**Escherichia coli barA (Signal transduction histidine-protein kinase BarA)**

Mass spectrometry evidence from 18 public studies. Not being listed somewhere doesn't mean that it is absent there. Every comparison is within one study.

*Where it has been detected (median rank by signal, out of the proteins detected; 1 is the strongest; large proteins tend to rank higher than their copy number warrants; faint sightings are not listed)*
cultured cells (Escherichia coli with Escherichia virus T7) — rank 1100 of 2700 (1 study)
cultured cells — rank 1400 of 2400 (11 studies, middle half 990 to 1500)

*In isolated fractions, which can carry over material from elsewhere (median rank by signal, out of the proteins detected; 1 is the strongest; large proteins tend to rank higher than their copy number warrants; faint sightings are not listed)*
cultured cells, membrane vesicles, gradient fraction 4 — rank 310 of 2000 (1 study)
cultured cells, membrane vesicles, gradient fraction 5 — rank 320 of 2000 (1 study)
cultured cells, membrane vesicles, gradient fraction 3 — rank 310 of 1600 (1 study)
cultured cells, membrane vesicles, gradient fraction 6 — rank 370 of 2000 (1 study)
cultured cells, membranes — rank 410 of 2000 (1 study)
cultured cells, membrane vesicles, gradient fraction 7 — rank 440 of 2000 (1 study)
cultured cells, membrane vesicles — rank 410 of 1500 (1 study)
cultured cells, membrane vesicles, gradient fraction 11 — rank 510 of 1900 (1 study)
cultured cells, membrane vesicles, gradient fraction 8 — rank 520 of 2000 (1 study)

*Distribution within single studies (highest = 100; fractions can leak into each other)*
fractions of cultured cells: membrane vesicles, gradient fraction 4 100, membrane vesicles, gradient fraction 5 88, membrane vesicles, gradient fraction 3 87, membrane vesicles, gradient fraction 6 71, down to membrane vesicles 49

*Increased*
periplasmic hGH production (Hbp signal peptide) vs empty vector [Escherichia coli W3110 Δrha cells carrying a rhamnose-inducible expression vector, grown in LB]: quantified only in Hbp-hGH (n=3)
nitroxoline-resistant mutant M10 vs wild type [Escherichia coli ATCC 25922 grown to early stationary phase in Mueller-Hinton broth]: 2.5× (n=4)
5x rnpA49 amplification vs rnpA49 parent, both at 40 C [Escherichia coli K-12 MG1655 cultures]: 1.5× (n=2)

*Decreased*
valine added vs no addition, editing-deficient IleRS [Escherichia coli K-12 cells]: 1.7× (n=4)
norvaline added vs no addition, editing-deficient IleRS [Escherichia coli K-12 cells]: 1.6× (n=4)
rpoB H526Y mutant vs wild type [Escherichia coli MG1655 cultures grown to mid-log phase]: 3.3× (n=3)
early stationary phase vs exponential phase [Escherichia coli K-12 DH5α cells grown in M9LB medium]: 1.3× (n=3)